**Tgfb2 Transforming growth factor beta-2 proprotein, Rattus norvegicus [Q07257]**

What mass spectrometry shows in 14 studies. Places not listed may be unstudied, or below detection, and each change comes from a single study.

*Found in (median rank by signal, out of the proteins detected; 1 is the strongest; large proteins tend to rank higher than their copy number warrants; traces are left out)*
- Sertoli cells | rank 1800 of 4400 (1 study)
- R28 cells | rank 1800 of 4200 (1 study)
- bone marrow mesenchymal stromal cells | rank 2700 of 7300 (1 study)
- cardiac fibroblasts | rank 1800 of 2800 (1 study)
- submandibular gland | rank 2600 of 4700 (1 study)
- cardiomyocytes | rank 2700 of 4700 (2 studies, 2400 to 3000)
- neurointermediate lobe of pituitary | rank 4900 of 7800 (1 study)
- primitive heart tube | rank 4800 of 7100 (1 study)

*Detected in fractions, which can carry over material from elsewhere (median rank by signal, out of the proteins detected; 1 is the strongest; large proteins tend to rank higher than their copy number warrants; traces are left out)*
- neonatal ventricular myocytes, culture medium | rank 180 of 620 (1 study)

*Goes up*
- Tbx18 transduction vs GFP transduction [neonatal rat ventricular myocytes in culture]: 1.5-fold (n=5)
- Torin1 vs untreated, wild type [rat RCS chondrosarcoma cells]: 1.9-fold (n=4)
- Torin1 vs untreated, Fam134a knockout [rat RCS chondrosarcoma cells]: 1.7-fold (n=4)

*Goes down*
- thapsigargin 200 nM (16 h) vs untreated [rat INS-1E insulinoma cells]: 1.6-fold (n=2)
- thapsigargin 200 nM (24 h) vs untreated [rat INS-1E insulinoma cells]: 1.7-fold (n=2)

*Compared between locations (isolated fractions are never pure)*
- defect callus with scaffold vs contralateral bone, non-diabetic rats, 21 days [femoral bone tissue of rats]: 1.9-fold lower (n=4)
- defect callus with scaffold vs contralateral bone, diabetic rats, 21 days [femoral bone tissue of rats]: 1.3-fold lower (n=4)